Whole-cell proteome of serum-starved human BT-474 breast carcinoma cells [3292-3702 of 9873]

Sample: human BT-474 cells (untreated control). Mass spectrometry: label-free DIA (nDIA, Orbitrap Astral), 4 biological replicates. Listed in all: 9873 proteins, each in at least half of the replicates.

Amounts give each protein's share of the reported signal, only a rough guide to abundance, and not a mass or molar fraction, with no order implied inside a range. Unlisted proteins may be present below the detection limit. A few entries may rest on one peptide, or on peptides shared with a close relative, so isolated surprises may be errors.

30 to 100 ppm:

| gene | protein name |
| --- | --- |
| AAR2 | Protein AAR2 homolog |
| ABCC3 | ATP-binding cassette sub-family C member 3 |
| ABHD16A | Phosphatidylserine lipase ABHD16A |
| ACAP2 | Arf-GAP with coiled-coil, ANK repeat and PH domain-containing protein 2 |
| ACSL6 | Long-chain-fatty-acid--CoA ligase 6 |
| ADAM17 | Disintegrin and metalloproteinase domain-containing protein 17 |
| ADNP2 | Activity-dependent neuroprotector homeobox protein 2 |
| AFG2A | ATPase family gene 2 protein homolog A |
| AKAP9 | A-kinase anchor protein 9 |
| AKT2 | RAC-beta serine/threonine-protein kinase |
| ALG2 | Alpha-1,3/1,6-mannosyltransferase ALG2 |
| ALKBH5 | RNA demethylase ALKBH5 |
| ANKLE2 | Ankyrin repeat and LEM domain-containing protein 2 |
| ANKRD28 | Serine/threonine-protein phosphatase 6 regulatory ankyrin repeat subunit A |
| AP3B2 | AP-3 complex subunit beta-2 |
| AP3S2 | AP-3 complex subunit sigma-2 |
| APLP2 | Amyloid beta precursor like protein 2 |
| APOL2 | Apolipoprotein L2 |
| APOOL | MICOS complex subunit MIC27 |
| APP | Amyloid-beta precursor protein |
| ARAF | Serine/threonine-protein kinase A-Raf |
| ARHGDIB | Rho GDP-dissociation inhibitor 2 |
| ARID2 | AT-rich interactive domain-containing protein 2 |
| ARMC6 | Armadillo repeat-containing protein 6 |
| ASDURF | ASNSD1 upstream open reading frame protein |
| ATF7IP | Activating transcription factor 7-interacting protein 1 |
| ATG4B | Cysteine protease ATG4B |
| ATP2B4 | Plasma membrane calcium-transporting ATPase 4 |
| ATP2C1 | Calcium-transporting ATPase type 2C member 1 |
| ATP7A | Copper-transporting ATPase 1 |
| ATPAF1 | ATP synthase mitochondrial F1 complex assembly factor 1 |
| AUH | Methylglutaconyl-CoA hydratase, mitochondrial |
| BABAM2 | BRISC and BRCA1-A complex member 2 |
| BAG3 | BAG family molecular chaperone regulator 3 |
| BAZ1A | Bromodomain adjacent to zinc finger domain protein 1A |
| BBLN | Bublin coiled-coil protein |
| BCKDHB | 2-oxoisovalerate dehydrogenase subunit beta, mitochondrial |
| BCL2L1 | Bcl-2-like protein 1 |
| BIRC6 | Dual E2 ubiquitin-conjugating enzyme/E3 ubiquitin-protein ligase BIRC6 |
| BNIP1 | Vesicle transport protein SEC20 |
| BRAT1 | Integrator complex assembly factor BRAT1 |
| BRD3 | Bromodomain-containing protein 3 |
| BTAF1 | TATA-binding protein-associated factor 172 |
| C1orf52 | UPF0690 protein C1orf52 |
| C6orf47 | Uncharacterized protein C6orf47 |
| CARD19 | Caspase recruitment domain-containing protein 19 |
| CARMIL1 | F-actin-uncapping protein LRRC16A |
| CCDC12 | Coiled-coil domain-containing protein 12 |
| CCDC22 | Coiled-coil domain-containing protein 22 |
| CCDC43 | Coiled-coil domain-containing protein 43 |
| CCDC51 | Mitochondrial potassium channel |
| CCDC9 | Coiled-coil domain-containing protein 9 |
| CCN1 | CCN family member 1 |
| CCS | Copper chaperone for superoxide dismutase |
| CCZ1B/CCZ1 | Vacuolar fusion protein CCZ1 homolog B |
| CD276 | CD276 antigen |
| CD44 | CD44 antigen |
| CD55 | Complement decay-accelerating factor |
| CDC40 | Pre-mRNA-processing factor 17 |
| CDC42BPA | Serine/threonine-protein kinase MRCK alpha |
| CDCA5 | Sororin |
| CDK4 | Cyclin-dependent kinase 4 |
| CDK7 | Cyclin-dependent kinase 7 |
| CEACAM5 | Cell adhesion molecule CEACAM5 |
| CEBPZ | CCAAT/enhancer-binding protein zeta |
| CFL2 | Cofilin-2 |
| CHMP1B | Charged multivesicular body protein 1b |
| CHMP2B | Charged multivesicular body protein 2b |
| CHMP5 | Charged multivesicular body protein 5 |
| CHMP7 | Charged multivesicular body protein 7 |
| CHTF18 | Chromosome transmission fidelity protein 18 homolog |
| CHUK | Inhibitor of nuclear factor kappa-B kinase subunit alpha |
| CIAO2B | Cytosolic iron-sulfur assembly component 2B |
| CIP2A | Protein CIP2A |
| CLCC1 | Chloride channel CLIC-like protein 1 |
| CLIP1 | CAP-Gly domain-containing linker protein 1 |
| CMSS1 | Protein CMSS1 |
| CMTR1 | Cap-specific mRNA (nucleoside-2'-O-)-methyltransferase 1 |
| CNOT10 | CCR4-NOT transcription complex subunit 10 |
| CNPY3 | Protein canopy homolog 3 |
| COMMD3 | COMM domain-containing protein 3 |
| COPS7B | COP9 signalosome complex subunit 7b |
| CORO7 | Coronin-7 |
| COX6B1 | Cytochrome c oxidase subunit 6B1 |
| CRABP1 | Cellular retinoic acid-binding protein 1 |
| CREB1 | Cyclic AMP-responsive element-binding protein 1 |
| CSNK1E | Casein kinase I isoform epsilon |
| DCAF8 | DDB1- and CUL4-associated factor 8 |
| DDX10 | Probable ATP-dependent RNA helicase DDX10 |
| DDX20 | Probable ATP-dependent RNA helicase DDX20 |
| DDX28 | Probable ATP-dependent RNA helicase DDX28 |
| DDX51 | ATP-dependent RNA helicase DDX51 |
| DENND10P1 | Putative DENN domain-containing protein 10 B |
| DHODH | Dihydroorotate dehydrogenase (quinone), mitochondrial |
| DHPS | Deoxyhypusine synthase |
| DHRS7B | Dehydrogenase/reductase SDR family member 7B |
| DHX38 | Pre-mRNA-splicing factor ATP-dependent RNA helicase PRP16 |
| DMAC2L | ATP synthase subunit s, mitochondrial |
| DMAP1 | DNA methyltransferase 1-associated protein 1 |
| DNAH7 | Dynein axonemal heavy chain 7 |
| DR1 | Protein Dr1 |
| DSC3 | Desmocollin-3 |
| EED | Polycomb protein EED |
| EGFR | Epidermal growth factor receptor |
| EHMT2 | Histone-lysine N-methyltransferase EHMT2 |
| EI24 | Etoposide-induced protein 2.4 homolog |
| EIF4EBP1 | Eukaryotic translation initiation factor 4E-binding protein 1 |
| ELP2 | Elongator complex protein 2 |
| EMC8 | ER membrane protein complex subunit 8 |
| EML2 | Echinoderm microtubule-associated protein-like 2 |
| ENDOD1 | Endonuclease domain-containing 1 protein |
| EPN2 | Epsin-2 |
| EPS15 | Epidermal growth factor receptor substrate 15 |
| EPS8L1 | Epidermal growth factor receptor kinase substrate 8-like protein 1 |
| ERBIN | Erbin |
| ERC1 | ELKS/Rab6-interacting/CAST family member 1 |
| ERCC3 | General transcription and DNA repair factor IIH helicase/translocase subunit XPB |
| ERGIC3 | Endoplasmic reticulum-Golgi intermediate compartment protein 3 |
| ERI3 | ERI1 exoribonuclease 3 |
| ERLIN1 | Erlin-1 |
| ERMP1 | Endoplasmic reticulum metallopeptidase 1 |
| ESF1 | ESF1 homolog |
| ESRP2 | Epithelial splicing regulatory protein 2 |
| EVL | Ena/VASP-like protein |
| EXOC1 | Exocyst complex component 1 |
| EXOC5 | Exocyst complex component 5 |
| EXOC6 | Exocyst complex component 6 |
| EXOC6B | Exocyst complex component 6B |
| FADD | FAS-associated death domain protein |
| FAF1 | FAS-associated factor 1 |
| FAHD2A | Oxaloacetate tautomerase FAHD2A, mitochondrial |
| FAM168B | Myelin-associated neurite-outgrowth inhibitor |
| FAM210B | Protein FAM210B, mitochondrial |
| FASTKD5 | FAST kinase domain-containing protein 5, mitochondrial |
| FBXO22 | F-box only protein 22 |
| FBXO7 | F-box only protein 7 |
| FERMT2 | Fermitin family homolog 2 |
| FKBP15 | FK506-binding protein 15 |
| FKBP8 | Peptidyl-prolyl cis-trans isomerase FKBP8 |
| FNBP1L | Formin-binding protein 1-like |
| FRG1 | Protein FRG1 |
| FTH1 | Ferritin heavy chain |
| FUNDC2 | FUN14 domain-containing protein 2 |
| FYTTD1 | UAP56-interacting factor |
| GABARAPL2 | Gamma-aminobutyric acid receptor-associated protein-like 2 |
| GALK2 | N-acetylgalactosamine kinase |
| GAN | Gigaxonin |
| GATAD2A | Transcriptional repressor p66-alpha |
| GATC | Glutamyl-tRNA(Gln) amidotransferase subunit C, mitochondrial |
| GBE1 | 1,4-alpha-glucan-branching enzyme |
| GDAP1 | Ganglioside-induced differentiation-associated protein 1 |
| GGA2 | ADP-ribosylation factor-binding protein GGA2 |
| GINS2 | DNA replication complex GINS protein PSF2 |
| GLUL | Glutamine synthetase |
| GOLGA7 | Golgin subfamily A member 7 |
| GOLM2 | Protein GOLM2 |
| GPHN | Gephyrin |
| GPR179 | Probable G-protein coupled receptor 179 |
| GRN | Progranulin |
| GUSB | Beta-glucuronidase |
| HDGFL3 | Hepatoma-derived growth factor-related protein 3 |
| HEATR6 | HEAT repeat-containing protein 6 |
| HECTD1 | E3 ubiquitin-protein ligase HECTD1 |
| HELLS | Lymphoid-specific helicase |
| HERC1 | Probable E3 ubiquitin-protein ligase HERC1 |
| HEXIM1 | Protein HEXIM1 |
| HLA-C | HLA class I histocompatibility antigen, C alpha chain |
| HMBS | Porphobilinogen deaminase |
| HMG20A | High mobility group protein 20A |
| HSD17B7 | 3-keto-steroid reductase/17-beta-hydroxysteroid dehydrogenase 7 |
| HSF1 | Heat shock factor protein 1 |
| HSPA13 | Heat shock 70 kDa protein 13 |
| HSPA4L | Heat shock 70 kDa protein 4L |
| HTATIP2 | Protein HTATIP2 |
| HTATSF1 | 17S U2 SnRNP complex component HTATSF1 |
| IAH1 | Isoamyl acetate-hydrolyzing esterase 1 homolog |
| ICOSLG | ICOS ligand |
| ID1 | DNA-binding protein inhibitor ID-1 |
| IFT25 | Intraflagellar transport protein 25 homolog |
| IL18 | Interleukin-18 |
| INTS1 | Integrator complex subunit 1 |
| INTS3 | Integrator complex subunit 3 |
| IQGAP2 | Ras GTPase-activating-like protein IQGAP2 |
| IRAK4 | Interleukin-1 receptor-associated kinase 4 |
| IRF2BP1 | Interferon regulatory factor 2-binding protein 1 |
| ITGAV | Integrin alpha-V |
| ITGB4 | Integrin beta-4 |
| JAGN1 | Protein jagunal homolog 1 |
| KAT7 | Histone acetyltransferase KAT7 |
| KIAA1191 | Putative monooxygenase p33MONOX |
| KIF16B | Kinesin-like protein KIF16B |
| KIF22 | Kinesin-like protein KIF22 |
| KIF4A | Chromosome-associated kinesin KIF4A |
| KNOP1 | Lysine-rich nucleolar protein 1 |
| KRAS | GTPase KRas |
| LAMTOR2 | Ragulator complex protein LAMTOR2 |
| LDLR | Low-density lipoprotein receptor |
| LGALS8 | Galectin-8 |
| LRATD2 | Protein LRATD2 |
| LRWD1 | Leucine-rich repeat and WD repeat-containing protein 1 |
| LYRM4 | LYR motif-containing protein 4 |
| MAK16 | Protein MAK16 homolog |
| MAP2K3 | Dual specificity mitogen-activated protein kinase kinase 3 |
| MAU2 | MAU2 chromatid cohesion factor homolog |
| MEA1 | Male-enhanced antigen 1 |
| MEAF6 | Chromatin modification-related protein MEAF6 |
| MEAK7 | MTOR-associated protein MEAK7 |
| MED12 | Mediator of RNA polymerase II transcription subunit 12 |
| MFAP1 | Microfibrillar-associated protein 1 |
| MGME1 | Mitochondrial genome maintenance exonuclease 1 |
| MIA2 | Melanoma inhibitory activity protein 2 |
| MLH1 | DNA mismatch repair protein Mlh1 |
| MMGT1 | ER membrane protein complex subunit 5 |
| MPC2 | Mitochondrial pyruvate carrier 2 |
| MPHOSPH10 | U3 small nucleolar ribonucleoprotein protein MPP10 |
| MRPL30 | Large ribosomal subunit protein uL30m |
| MRPS12 | Small ribosomal subunit protein uS12m |
| MRPS5 | Small ribosomal subunit protein uS5m |
| MRPS6 | Small ribosomal subunit protein bS6m |
| MT-ATP8 | ATP synthase F(0) complex subunit 8 |
| MT-ND3 | NADH-ubiquinone oxidoreductase chain 3 |
| MTIF2 | Translation initiation factor IF-2, mitochondrial |
| MUC6 | Mucin-6 |
| MYO1E | Unconventional myosin-Ie |
| MYO5C | Unconventional myosin-Vc |
| MYPN | Myopalladin |
| NARS2 | Asparaginyl-tRNA synthetase |
| NAXD | ATP-dependent (S)-NAD(P)H-hydrate dehydratase |
| NCBP3 | Nuclear cap-binding protein subunit 3 |
| NDC1 | Nucleoporin NDC1 |
| NDRG2 | Protein NDRG2 |
| NDUFA7 | NADH dehydrogenase [ubiquinone] 1 alpha subcomplex subunit 7 |
| NDUFB8 | NADH dehydrogenase [ubiquinone] 1 beta subcomplex subunit 8, mitochondrial |
| NECAP1 | Adaptin ear-binding coat-associated protein 1 |
| NFATC2IP | NFATC2-interacting protein |
| NFYC | Nuclear transcription factor Y subunit gamma |
| NHSL3 | NHS-like protein 3 |
| NLE1 | Notchless protein homolog 1 |
| NOB1 | RNA-binding protein NOB1 |
| NOL6 | Nucleolar protein 6 |
| NOL9 | Polynucleotide 5'-hydroxyl-kinase NOL9 |
| NUB1 | NEDD8 ultimate buster 1 |
| NUBP1 | Cytosolic Fe-S cluster assembly factor NUBP1 |
| NUP42 | Nucleoporin NUP42 |
| NUP58 | Nucleoporin p58/p45 |
| OCRL | Inositol polyphosphate 5-phosphatase OCRL |
| ORC5 | Origin recognition complex subunit 5 |
| OS9 | Protein OS-9 |
| OSBPL11 | Oxysterol-binding protein-related protein 11 |
| OXSM | 3-oxoacyl-[acyl-carrier-protein] synthase, mitochondrial |
| PAK1IP1 | p21-activated protein kinase-interacting protein 1 |
| PALS2 | Protein PALS2 |
| PARD3 | Partitioning defective 3 homolog |
| PDCD2L | Programmed cell death protein 2-like |
| PDCL | Phosducin-like protein |
| PDF | Peptide deformylase, mitochondrial |
| PDK3 | [Pyruvate dehydrogenase (acetyl-transferring)] kinase isozyme 3, mitochondrial |
| PGM2L1 | Glucose 1,6-bisphosphate synthase |
| PGR | Progesterone receptor |
| PHAX | Phosphorylated adapter RNA export protein |
| PHF2 | Lysine-specific demethylase PHF2 |
| PHF6 | PHD finger protein 6 |
| PHKG2 | Phosphorylase b kinase gamma catalytic chain, liver/testis isoform |
| PICK1 | PRKCA-binding protein |
| PLEKHF2 | Pleckstrin homology domain-containing family F member 2 |
| PLEKHM2 | Pleckstrin homology domain-containing family M member 2 |
| PLS1 | Plastin-1 |
| PNO1 | RNA-binding protein PNO1 |
| POLE4 | DNA polymerase epsilon subunit 4 |
| POLR1B | DNA-directed RNA polymerase I subunit RPA2 |
| POLR1E | DNA-directed RNA polymerase I subunit RPA49 |
| POLR1G | DNA-directed RNA polymerase I subunit RPA34 |
| POM121C | Nuclear envelope pore membrane protein POM 121C |
| PPFIA1 | Liprin-alpha-1 |
| PPIL4 | Peptidyl-prolyl cis-trans isomerase-like 4 |
| PPP1R2B | Protein phosphatase inhibitor 2 family member B |
| PPP2R1B | Serine/threonine-protein phosphatase 2A 65 kDa regulatory subunit A beta isoform |
| PPP2R5A | Serine/threonine-protein phosphatase 2A 56 kDa regulatory subunit alpha isoform |
| PRDM8 | PR domain zinc finger protein 8 |
| PRKCD | Protein kinase C delta type |
| PRRC2B | Protein PRRC2B |
| PTDSS1 | Phosphatidylserine synthase 1 |
| PTGFRN | Prostaglandin F2 receptor negative regulator |
| PTPN12 | Tyrosine-protein phosphatase non-receptor type 12 |
| PUM2 | Pumilio homolog 2 |
| PXMP2 | Peroxisomal membrane protein 2 |
| QPRT | Nicotinate-nucleotide pyrophosphorylase [carboxylating] |
| QRICH1 | Transcriptional regulator QRICH1 |
| RAB33B | Ras-related protein Rab-33B |
| RACGAP1 | Rac GTPase-activating protein 1 |
| RANBP17 | Ran-binding protein 17 |
| RARS2 | Probable arginine--tRNA ligase, mitochondrial |
| RBBP9 | Serine hydrolase RBBP9 |
| RBM15B | Putative RNA-binding protein 15B |
| RBPMS2 | RNA-binding protein with multiple splicing 2 |
| RCC1L | RCC1-like G exchanging factor-like protein |
| RETREG3 | Reticulophagy regulator 3 |
| REXO4 | RNA exonuclease 4 |
| RIPK1 | Receptor-interacting serine/threonine-protein kinase 1 |
| RPF1 | Ribosome production factor 1 |
| RPIA | Ribose-5-phosphate isomerase |
| RPP14 | Ribonuclease P protein subunit p14 |
| RPS6KA1 | Ribosomal protein S6 kinase alpha-1 |
| RRP8 | Ribosomal RNA-processing protein 8 |
| RTN4IP1 | NAD(P)H oxidoreductase RTN4IP1, mitochondrial |
| RUSF1 | RUS family member 1 |
| SCAF8 | SR-related and CTD-associated factor 8 |
| SCAMP1 | Secretory carrier-associated membrane protein 1 |
| SCPEP1 | Retinoid-inducible serine carboxypeptidase |
| SDC4 | Syndecan-4 |
| SELENOH | Selenoprotein H |
| SENP3 | Sentrin-specific protease 3 |
| SEPHS2 | Selenide, water dikinase 2 |
| SETD3 | Actin-histidine N-methyltransferase |
| SHPK | Sedoheptulokinase |
| SIRT5 | NAD-dependent protein deacylase sirtuin-5, mitochondrial |
| SKIC2 | Superkiller complex protein 2 |
| SKIC3 | Superkiller complex protein 3 |
| SLAIN2 | SLAIN motif-containing protein 2 |
| SLC12A7 | Solute carrier family 12 member 7 |
| SLC25A12 | Electrogenic aspartate/glutamate antiporter SLC25A12, mitochondrial |
| SLC30A7 | Zinc transporter 7 |
| SLC39A7 | Zinc transporter SLC39A7 |
| SLC7A1 | High affinity cationic amino acid transporter 1 |
| SLF1 | SMC5-SMC6 complex localization factor protein 1 |
| SLFN5 | Schlafen family member 5 |
| SMAP2 | Stromal membrane-associated protein 2 |
| SMARCD3 | SWI/SNF-related matrix-associated actin-dependent regulator of chromatin subfamily D member 3 |
| SNX12 | Sorting nexin-12 |
| SNX8 | Sorting nexin-8 |
| SPAG5 | Sperm-associated antigen 5 |
| SPAG7 | Sperm-associated antigen 7 |
| SPATA20 | Spermatogenesis-associated protein 20 |
| SPC24 | Kinetochore protein Spc24 |
| SPG7 | Mitochondrial inner membrane m-AAA protease component paraplegin |
| SPTLC2 | Serine palmitoyltransferase 2 |
| SRA1 | Steroid receptor RNA activator 1 |
| SSR3 | Translocon-associated protein subunit gamma |
| ST14 | Suppressor of tumorigenicity 14 protein |
| STAM | Signal transducing adapter molecule 1 |
| STARD3 | StAR-related lipid transfer protein 3 |
| STIM1 | Stromal interaction molecule 1 |
| STK38 | Serine/threonine-protein kinase 38 |
| STRN | Striatin |
| STX12 | Syntaxin-12 |
| SUDS3 | Sin3 histone deacetylase corepressor complex component SDS3 |
| SUN1 | SUN domain-containing protein 1 |
| SURF1 | Surfeit locus protein 1 |
| SURF6 | Surfeit locus protein 6 |
| TAB1 | TGF-beta-activated kinase 1 and MAP3K7-binding protein 1 |
| TACSTD2 | Tumor-associated calcium signal transducer 2 |
| TAOK3 | Serine/threonine-protein kinase TAO3 |
| TAP1 | Antigen peptide transporter 1 |
| TBC1D24 | TBC1 domain family member 24 |
| THNSL1 | Threonine synthase-like 1 |
| TIMM17B | Mitochondrial import inner membrane translocase subunit Tim17-B |
| TMEM11 | Transmembrane protein 11, mitochondrial |
| TMEM165 | Putative divalent cation/proton antiporter TMEM165 |
| TMEM254 | Transmembrane protein 254 |
| TMEM256 | Transmembrane protein 256 |
| TMEM263 | Transmembrane protein 263 |
| TMEM30B | Cell cycle control protein 50B |
| TMEM63A | Mechanosensitive cation channel TMEM63A |
| TNS3 | Tensin-3 |
| TOM1L2 | TOM1-like protein 2 |
| TOX4 | TOX high mobility group box family member 4 |
| TPBG | Trophoblast glycoprotein |
| TRAPPC1 | Trafficking protein particle complex subunit 1 |
| TRIAP1 | TP53-regulated inhibitor of apoptosis 1 |
| TRIM16 | Tripartite motif-containing protein 16 |
| TRIM33 | E3 ubiquitin-protein ligase TRIM33 |
| TRUB1 | Pseudouridylate synthase TRUB1 |
| TRUB2 | Pseudouridylate synthase TRUB2, mitochondrial |
| TTC39C | Tetratricopeptide repeat protein 39C |
| TUBGCP3 | Gamma-tubulin complex component 3 |
| TXLNG | Gamma-taxilin |
| TXNDC9 | Thioredoxin domain-containing protein 9 |
| UBE2G2 | Ubiquitin-conjugating enzyme E2 G2 |
| UBE2H | Ubiquitin-conjugating enzyme E2 H |
| UBE2R2 | Ubiquitin-conjugating enzyme E2 R2 |
| UBR5 | E3 ubiquitin-protein ligase UBR5 |
| UNG | Uracil-DNA glycosylase |
| URB1 | Nucleolar pre-ribosomal-associated protein 1 |
| USE1 | Vesicle transport protein USE1 |
| USP19 | Ubiquitin carboxyl-terminal hydrolase 19 |
| USP3 | Ubiquitin carboxyl-terminal hydrolase 3 |
| USP48 | Ubiquitin carboxyl-terminal hydrolase 48 |
| UTP3 | Something about silencing protein 10 |
| VAMP7 | Vesicle-associated membrane protein 7 |
| VCPIP1 | Deubiquitinating protein VCPIP1 |
| VIPAS39 | Spermatogenesis-defective protein 39 homolog |
| VPS11 | Vacuolar protein sorting-associated protein 11 homolog |
| VPS36 | Vacuolar protein-sorting-associated protein 36 |
| VSIG2 | V-set and immunoglobulin domain-containing protein 2 |
| WASHC2A | WASH complex subunit 2A |
| WDR74 | WD repeat-containing protein 74 |
| WFS1 | Wolframin |
| WNK1 | Serine/threonine-protein kinase WNK1 |
| WTAP | Pre-mRNA-splicing regulator WTAP |
| XAB2 | Pre-mRNA-splicing factor SYF1 |
| XPC | DNA repair protein complementing XP-C cells |
| XPNPEP3 | Xaa-Pro aminopeptidase 3 |
| XPO6 | Exportin-6 |
| YY1 | Transcriptional repressor protein YY1 |
| ZC3H4 | Zinc finger CCCH domain-containing protein 4 |
| ZC3H7B | Zinc finger CCCH domain-containing protein 7B |
| ZCCHC3 | Zinc finger CCHC domain-containing protein 3 |
| ZMAT2 | Zinc finger matrin-type protein 2 |
| ZMIZ2 | Zinc finger MIZ domain-containing protein 2 |
| ZMYM2 | Zinc finger MYM-type protein 2 |
| ZNF579 | Zinc finger protein 579 |